Fkbp11 (Peptidyl-prolyl cis-trans isomerase FKBP11), Mus musculus

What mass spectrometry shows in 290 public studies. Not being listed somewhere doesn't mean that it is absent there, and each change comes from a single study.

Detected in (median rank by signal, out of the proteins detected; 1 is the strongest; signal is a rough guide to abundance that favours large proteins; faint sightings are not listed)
- pancreas [rank 140 of 2700 (5 studies, 41 to 330)]
- Paneth cells (Mus musculus with Salmonella enterica) [rank 220 of 4600 (1 study)]
- Paneth cells [rank 240 of 4600 (1 study)]
- Pfa1 cells [rank 250 of 4100 (1 study)]
- pancreatic islets [rank 330 of 5500 (7 studies, 140 to 830)]
- MIN6 cells [rank 390 of 5600 (2 studies, 360 to 420)]
- lacrimal gland [rank 270 of 1500 (1 study)]
- Pfa1 embryonic fibroblasts [rank 330 of 1900 (1 study)]
- hepatoma cells [rank 710 of 8600 (1 study)]
- submandibular gland [rank 500 of 3900 (1 study)]
- MEF cells [rank 640 of 5100 (1 study)]
- prostate [rank 500 of 3100 (2 studies, 490 to 510)]
- primary hepatocytes [rank 690 of 4900 (2 studies, 320 to 1100)]
- intestinal crypt (Paneth cell-enriched) [rank 330 of 1000 (1 study)]
- BV-2 cells [rank 830 of 6000 (5 studies, 430 to 1800)]
- 3T3-L1 adipocytes [rank 590 of 3000 (1 study)]
- periodontal ligament [rank 240 of 500 (1 study)]
- stomach [rank 1200 of 7700 (3 studies, 740 to 1200)]
- lung fibroblasts [rank 1200 of 7100 (1 study)]
- tenocytes [rank 1100 of 6200 (1 study)]
- KPK cells [rank 890 of 3700 (1 study)]
- pancreatic cancer cells [rank 1300 of 7100 (1 study)]
- superior mesenteric artery [rank 800 of 2400 (1 study)]
- immortalized macrophages [rank 1100 of 4900 (1 study)]
- calvarial osteoblasts [rank 1100 of 4800 (1 study)]
- small intestine epithelium [rank 1200 of 4900 (1 study)]
- fibroblasts [rank 1400 of 6400 (2 studies, 1300 to 1400)]
- KP-1 cells [rank 1100 of 3600 (1 study)]
- intestine [rank 1600 of 7600 (3 studies, 1400 to 2500)]
- sperm [rank 1200 of 4200 (1 study)]
- hepatocytes [rank 1300 of 5300 (4 studies, 500 to 1600)]
- IMG microglial cells [rank 1600 of 7700 (2 studies, 1500 to 1700)]
- sublingual gland [rank 1200 of 3900 (1 study)]
- pericytes [rank 1300 of 5000 (1 study)]
- Neuro-2a cells [rank 1400 of 5200 (4 studies, 1000 to 1500)]
- NIH-3T3 cells [rank 1300 of 4900 (7 studies, 930 to 2500)]
- pancreatic epithelial cells [rank 1400 of 5400 (1 study)]
- calvaria [rank 1400 of 4600 (1 study)]
- lymph node fibroblastic reticular cells [rank 1100 of 2800 (1 study)]
- embryonic fibroblasts [rank 1500 of 5500 (23 studies, middle half 940 to 2200)]
- colon epithelium (Mus musculus with Citrobacter rodentium) [rank 1600 of 6300 (1 study)]
- granulosa cells [rank 1200 of 3200 (1 study)]
- C2C12 myotubes [rank 1300 of 3800 (3 studies, 680 to 1600)]
- skin [rank 1600 of 5500 (2 studies, 1000 to 2200)]
- BMA3.1A7 cells [rank 1600 of 5500 (1 study)]
- Hepa 1-6 cells [rank 1700 of 6100 (2 studies, 1500 to 2000)]
- back skin dermis [rank 990 of 1900 (1 study)]
- Hoxb8 progenitor cells [rank 1600 of 4800 (1 study)]
- GT1-7 cells [rank 1600 of 4200 (1 study)]
- small intestine [rank 1900 of 6000 (2 studies, 1600 to 2200)]
- forepaw [rank 1500 of 3500 (1 study)]
- C2C12 cells [rank 2000 of 6100 (2 studies, 1800 to 2200)]
- colon [rank 1500 of 3400 (7 studies, 1300 to 1800)]
- paw skin [rank 2100 of 6900 (2 studies, 1500 to 2700)]
- liver [rank 1800 of 5300 (68 studies, middle half 1300 to 2300)]
- kidney tubules [rank 2000 of 6100 (2 studies, 1900 to 2100)]
- pulmonary artery smooth muscle cells [rank 1200 of 2200 (1 study)]
- gastric epithelial cells [rank 1700 of 4400 (1 study)]
- bone marrow-derived dendritic cells [rank 1300 of 2600 (1 study)]
- jejunum [rank 2200 of 6700 (2 studies, 1900 to 2400)]
- skeletal muscle [rank 2300 of 7500 (2 studies, 1400 to 3200)]
- ear dermis [rank 1200 of 2000 (1 study)]
- colon epithelial cells [rank 2100 of 5800 (4 studies, 1400 to 2900)]
- lung adenocarcinoma cells [rank 2100 of 5500 (1 study)]
- CT26 cells [rank 1300 of 2100 (1 study)]
- EpH4 cells [rank 1200 of 1800 (1 study)]
- peritoneal macrophages [rank 2400 of 6800 (1 study)]
- cancer-associated fibroblasts [rank 2200 of 5500 (1 study)]
- large intestine [rank 2600 of 7300 (1 study)]
- LM3 cells [rank 2300 of 5800 (1 study)]
- femur [rank 2400 of 6200 (1 study)]
- skin fibroblasts [rank 2300 of 5400 (1 study)]
- bone marrow-derived dendritic cells (Mus musculus with Murine coronavirus) [rank 1600 of 2600 (1 study)]
- primary myoblasts [rank 2200 of 5000 (2 studies, 2200 to 2300)]
- lineage-negative bone marrow cells [rank 2000 of 4000 (1 study)]
- Hoxb8-derived neutrophils [rank 2000 of 3900 (1 study)]
- CLU177 cells [rank 2000 of 4100 (1 study)]
- pelvis [rank 2500 of 6100 (1 study)]
- cardiac endothelial cells [rank 1500 of 2100 (1 study)]
- lung [rank 2900 of 7900 (7 studies, 1200 to 5000)]
- pancreatic cancer organoids [rank 2300 of 5100 (1 study)]
- NCU10K cells [rank 2000 of 3600 (1 study)]
- ovary [rank 3000 of 7900 (1 study)]
- heart [rank 2600 of 5800 (2 studies, 1200 to 4000)]
- sciatic nerve [rank 2900 of 7100 (2 studies, 2300 to 3500)]
- embryo [rank 2600 of 5700 (1 study)]
- back skin [rank 2100 of 3600 (1 study)]
- forearm bone [rank 2900 of 6400 (1 study)]
- N9 microglia [rank 2800 of 6300 (1 study)]
- colon (Mus musculus with Citrobacter rodentium) [rank 2500 of 4700 (1 study)]
- RAW264.7 cells [rank 2600 of 5300 (3 studies, 2600 to 3200)]
- glomerular endothelial cells [rank 2300 of 4000 (1 study)]
- embryonic stem cells [rank 2700 of 5500 (14 studies, middle half 1900 to 3300)]
- spinal cord stem cell cultures [rank 3300 of 7700 (1 study)]
- liver-recruited macrophages [rank 2600 of 4600 (1 study)]
- gonadal white adipocytes [rank 3300 of 7600 (1 study)]
- bone marrow inflammatory monocytes [rank 3100 of 6700 (1 study)]
- diaphragm [rank 3000 of 6100 (1 study)]
- B16-F10 cells [rank 3400 of 7400 (1 study)]
- ileum [rank 3100 of 6100 (1 study)]
- intestinal organoids [rank 2900 of 5300 (2 studies, 2500 to 3400)]
- splenic red pulp macrophages [rank 3200 of 6400 (1 study)]
- intestinal epithelial cells [rank 3500 of 7300 (1 study)]
- kidney [rank 3500 of 7400 (7 studies, 160 to 5500)]
- lung tumor [rank 3100 of 5500 (1 study)]
- CGR8 cells [rank 3400 of 6000 (1 study)]
- subcutaneous white adipose tissue [rank 3400 of 6100 (3 studies, 3000 to 4600)]
- gastruloids [rank 3100 of 5000 (1 study)]
- spleen [rank 4100 of 8100 (7 studies, 2300 to 5200)]
- ML-1 cells [rank 3800 of 7000 (1 study)]
- adipose tissue [rank 3600 of 6500 (1 study)]
- hematopoietic progenitor cells [rank 3700 of 6600 (1 study)]
- bone marrow [rank 4000 of 7600 (2 studies, 2600 to 5400)]
- AML cells [rank 3500 of 5600 (1 study)]
- embryo head [rank 4100 of 7400 (1 study)]
- B cells [rank 3800 of 6000 (1 study)]
- proximal colon [rank 3800 of 5900 (1 study)]
- right atrium [rank 3600 of 5500 (2 studies, 3500 to 3800)]
- visceral adipose tissue [rank 4600 of 8700 (1 study)]
- liver sinusoidal endothelial cells [rank 4000 of 6500 (1 study)]
- subcutaneous adipose tissue [rank 4700 of 8700 (1 study)]
- epididymal white adipose tissue [rank 4000 of 6200 (3 studies, 2500 to 4800)]
- testis [rank 4700 of 8600 (1 study)]
- anterior presomitic mesoderm [rank 4500 of 7500 (1 study)]
- blood myeloid cells [rank 4000 of 6000 (1 study)]
- retina [rank 4600 of 7700 (1 study)]
- gonadal adipose tissue [rank 4200 of 6400 (1 study)]
- brown adipose tissue [rank 4600 of 7900 (1 study)]
- hypothalamus [rank 4400 of 7100 (2 studies, 4000 to 4900)]
- distal colon [rank 4100 of 6000 (1 study)]
- brain endothelial cells [rank 4500 of 7200 (1 study)]
- mast cells [rank 4300 of 6600 (1 study)]
- somites [rank 4600 of 7500 (1 study)]
- blood progenitor cells [rank 4900 of 8300 (1 study)]
- cardiac outflow tract [rank 4300 of 6200 (1 study)]
- bone marrow-derived macrophages [rank 4700 of 7200 (2 studies, 4200 to 5200)]
- pluripotent stem cells [rank 4700 of 7000 (1 study)]
- hippocampus [rank 4700 of 6800 (1 study)]
- kidney glomerulus [rank 5400 of 8800 (1 study)]
- posterior presomitic mesoderm [rank 5000 of 7400 (1 study)]
- T cells [rank 5100 of 7400 (1 study)]
- thoracic aorta [rank 5300 of 7900 (1 study)]
- glomeruli [rank 6200 of 9700 (1 study)]
- brain [rank 6700 of 11000 (1 study)]

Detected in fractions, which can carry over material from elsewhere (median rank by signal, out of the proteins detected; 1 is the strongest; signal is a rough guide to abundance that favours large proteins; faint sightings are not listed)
- mesothelial cells, membranes [rank 130 of 6000 (1 study)]
- pancreas, extracellular matrix-enriched fraction [rank 120 of 1200 (1 study)]
- spleen, integral membranes [rank 280 of 2200 (1 study)]
- B16-F10 cells, protein aggregates [rank 240 of 1400 (1 study)]
- hepatic stellate cells, membranes [rank 510 of 3900 (1 study)]
- embryonic stem cells, nucleus [rank 1100 of 6700 (1 study)]
- tail tendon, soluble fraction [rank 700 of 2600 (1 study)]
- pluripotent stem cells, chromatin [rank 1200 of 5600 (1 study)]
- liver, nuclear extract [rank 1400 of 6500 (1 study)]
- small intestinal epithelial cells, membranes [rank 1500 of 6400 (1 study)]
- C2C12 cells, nucleus [rank 1400 of 5800 (1 study)]
- C2C12 cells, cytoplasm [rank 1600 of 6900 (1 study)]

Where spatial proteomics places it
- endoplasmic reticulum and golgi apparatus [E14TG2a cells]

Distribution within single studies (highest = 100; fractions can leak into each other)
- intestinal crypt (Paneth cell-enriched) 100, intestinal villus 34
- BV-2 cells 100, cultured microglia 5, microglia 1
- liver 100, kidney 24, brain 15
- stomach 100, liver 39, lung 25, small intestine 23, down to kidney 8
- paw skin 100, sciatic nerve 22, dorsal root ganglion 7
- fractions of 4T1 cells: motile vesicles 100, 2800 g pellet 80, blebbisomes 37, large extracellular vesicles 21, down to small extracellular vesicles 4

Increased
- germline Ucp1 knockout vs wild type [brown adipose tissue of adult mice]: 1.5× (n=8)
- high-fat diet vs normal chow diet [interscapular brown adipose tissue of mice]: 1.4× (n=4)
- CD3/CD28 activation for 24 h vs non-stimulated, empty vector [primary CD4+ T cells from mice transduced with an empty vector]: 2.6× (n=4)
- CD3/CD28 activation for 48 h vs non-stimulated, empty vector [primary CD4+ T cells from mice transduced with an empty vector]: 5.4× (n=4)
- SGC-0946 vs DMSO [mouse CD8 T cells activated and expanded in culture for 8 days]: 4.6× (n=4)
- wild-type C. rodentium-attached cells (6 dpi) vs uninfected [EpCAM+ colonic epithelial cells sorted from distal colon of C57BL/6 mice]: 2.2× (n=3)
- CRM12 C. rodentium-attached cells (6 dpi) vs uninfected [EpCAM+ colonic epithelial cells sorted from distal colon of C57BL/6 mice]: 2.1× (n=3)
- CYLD-deficient vs wild-type, day 3 of reprogramming [mouse embryonic fibroblasts and early iPSC colonies during reprogramming with Yamanaka factors]: 2.1× (n=3)
- CYLD-deficient vs wild-type, day 4 of reprogramming [mouse embryonic fibroblasts and early iPSC colonies during reprogramming with Yamanaka factors]: 2.2× (n=3)
- day 3 vs day 0 of reprogramming, wild-type [mouse embryonic fibroblasts and early iPSC colonies during reprogramming with Yamanaka factors]: 2× (n=3)
- day 3 vs day 0 of reprogramming, CYLD-deficient [mouse embryonic fibroblasts and early iPSC colonies during reprogramming with Yamanaka factors]: 2.4× (n=3)
- 2iL to serum/LIF for 3 days vs 2iL [mouse E14Tg2a embryonic stem cells]: 2.2× (n=3)
- 2iL to serum/LIF for 7 days vs 2iL [mouse E14Tg2a embryonic stem cells]: 2.4× (n=3)
- medium from Atg7 knockout adipocytes vs medium from wild type adipocytes, both on high-fat diet [medium conditioned for 24 h by gonadal white adipose tissue adipocytes from high-fat-diet-fed mice]: 1.7× (n=4)
- Barth syndrome model vs wild type, both given solvent [heart tissue of mice]: quantified only in Barth model (n=3)
- LPS (24 h) vs untreated [immortalized mouse macrophages (wild type)]: 1.5× (n=3)
- LPS (24 h) vs untreated, in MARCKS knockout cells [immortalized mouse macrophages with CRISPR MARCKS knockout]: 1.5× (n=3)
- wild-type Citrobacter rodentium infection vs uninfected [intestinal epithelial cells isolated from the colon of mice]: 1.7× (n=2)
- DEN-induced tumor vs saline-treated liver [mitochondria isolated from liver of adult C3H/HeJ mice]: 13× (n=8)
- DEN-induced tumor vs nontumor tissue of DEN-treated mice [mitochondria isolated from liver of adult C3H/HeJ mice]: 9× (n=9)
- SEKI melanoma xenograft cachexia vs tumour-free controls, males [liver of BALB/c nude mice]: 1.3× (n=2)
- hepatocyte-specific Atg7 knockout vs control [cytoplasmic fraction of livers from 3-month-old C57BL/6 mice]: 4×
- IL-4 vs untreated [cultured primary mouse mast cells]: 1.7× (n=4)
- IL-4 and IL-33 vs untreated [cultured primary mouse mast cells]: 2× (n=4)
- LPS vs untreated, in ROSA control knockout cells [RAW264.7-Dox-Cas9 mouse macrophage cells with Cas9 induced by doxycycline]: 1.6× (n=3)
- Pkp2 conditional knockout vs control [right ventricle of mice]: 1.5× (n=5)
- zygotene vs leptotene spermatocytes [sorted male germ cells from mouse testis]: 9.7× (n=3)

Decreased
- activated vs naive [primary B cells from mouse lymph nodes]: 2× (n=3)
- anti-CD40 + IL-4 (40 h) vs naive [B cells purified from lymph nodes of adult C57BL/6 mice]: 2.3× (n=3)
- anti-IgM (40 h) vs naive [B cells purified from lymph nodes of adult C57BL/6 mice]: 3.7× (n=3)
- anti-IgM + anti-CD40 (40 h) vs naive [B cells purified from lymph nodes of adult C57BL/6 mice]: 4.3× (n=3)
- anti-IgM + anti-CD40 + IL-4 (40 h) vs naive [B cells purified from lymph nodes of adult C57BL/6 mice]: 2.7× (n=3)
- anti-IgM + IL-4 (40 h) vs naive [B cells purified from lymph nodes of adult C57BL/6 mice]: 2.7× (n=3)
- Compound 27 Elovl1 inhibitor (7 days) vs vehicle [membrane fraction of bone marrow cells from INR leukemic mice co-cultured with bone marrow endothelial cells]: 2.2× (n=3)
- diet-induced obesity (high-fat diet) vs normal chow control [brown adipose tissue of adult male C57BL/6J mice]: quantified only in chow control (n=6)
- Acly shRNA knockdown vs control [mouse C3H10T1/2 cells]: 3.3× (n=3)
- FOXK1 overexpression vs empty vector, both activated with CD3/CD28 for 48 h [primary CD4+ T cells from mice transduced with a Foxk1 vector vs primary CD4+ T cells from mice transduced with an empty vector]: 1.7× (n=4)
- Clpp knockout plus Lonp1 knockdown vs control [immortalized mouse embryonic fibroblasts]: 1.7× (n=3)
- epiblast-like stem cells (72 h) vs 2iL ground state [mouse E14Tg2a embryonic stem cells]: quantified only in 2iL ground state (n=3)
- RDEB vs wild type, 3-4 weeks old [forepaws of mice]: 1.7× (n=3)
- 4 weeks vs 1 week of age [kidney of C57BL/6J mice]: 1.8× (n=10)
- high-fat diet vs chow diet, both vehicle-treated [liver tissue of adult male C57BL/6N mice on a high-fat diet vs liver tissue of adult male C57BL/6N mice on a chow diet]: 2× (n=3)
- IMT vs vehicle, both on a chow diet [ultrapure mitochondria isolated from liver of adult male C57BL/6N mice on a chow diet]: 1.5× (n=3)
- 4 weeks vs 1 week of age [liver of C57BL/6J mice]: 3.3× (n=10)
- high-fat diet vs normal chow diet [liver of mice]: 2× (n=8)
- lean-mouse adipocyte EVs (ultracentrifugation) vs vehicle [SILAC heavy-labelled mouse MIN6 insulinoma cells]: 1.8× (n=4)
- day 3 vs day 1 after plating, wild-type Erk1 [NIH3T3 mouse fibroblast stable clones expressing human Erk1]: 1.7× (n=3)
- 14-week-old vs 4-week-old females [paw skin (dermis and epidermis) of C57BL/6J mice]: 4× (n=4)
- 14-week-old vs 4-week-old females [sciatic nerve of C57BL/6J mice]: 3.8× (n=3)

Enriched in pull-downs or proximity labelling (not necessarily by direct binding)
- TurboID-expressing cells vs untransduced cells, both with biotin and PBS [streptavidin pull-downs of biotinylated proteins from BV-2 mouse microglia expressing TurboID alone vs streptavidin pull-downs of biotinylated proteins from untransduced BV-2 mouse microglia]: quantified only in TurboID PBS (n=3)
- FAM134B1/FAM134B2 complex pull-down vs uninduced control [BiCAP GFP-trap pull-downs of FAM134B1-Venus fragment complexes from C2C12 myotubes]: quantified only in Myotube B1/B2 dox (n=4)
- TurboID pull-down vs general negative control [TurboID streptavidin pull-downs from mouse embryonic fibroblast cells]: 2.2× (n=5)

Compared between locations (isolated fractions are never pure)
- MoVes vs small EVs [extracellular vesicles from mouse 4T1 breast cancer cells]: 27× higher (n=3)
- MoVes vs large EVs [extracellular vesicles from mouse 4T1 breast cancer cells]: 4× higher (n=3)
- RFP-positive vs reporter-negative cells [FACS-sorted cells from mouse embryonic stem cell-derived gastruloids]: 5.2× higher (n=3)
- crypt region (Paneth cell-enriched) vs villi [laser-capture microdissected regions of mouse small intestine]: 2.8× higher (n=3)
- villi vs crypts, both pair-fed [Mus musculus]: 1.9× lower (n=7)
- kidney vs brain [Mus musculus]: 1.6× higher (n=2)
- kidney vs liver, ZT4 [Mus musculus nuclear extract]: 5.1× lower (n=3)
- kidney vs liver, ZT7 [Mus musculus nuclear extract]: 4.5× lower (n=3)
- kidney vs liver, ZT10 [Mus musculus nuclear extract]: 8× lower (n=3)
- lobule layer 8 vs lobule layer 1 [hepatocytes sorted by CD73 and E-cadherin from mouse liver]: 1.8× higher (n=5)
- liver vs brain [Mus musculus]: 6.8× higher (n=2)
- lung vs liver, ZT7 [Mus musculus nuclear extract]: 2.5× lower (n=3)
- lung vs liver, ZT10 [Mus musculus nuclear extract]: 3.2× lower (n=3)
- mesangial cells vs endothelial cells [Mus musculus]: quantified only in endothelial (n=5)
- podocytes vs endothelial cells [Mus musculus]: quantified only in endothelial (n=5)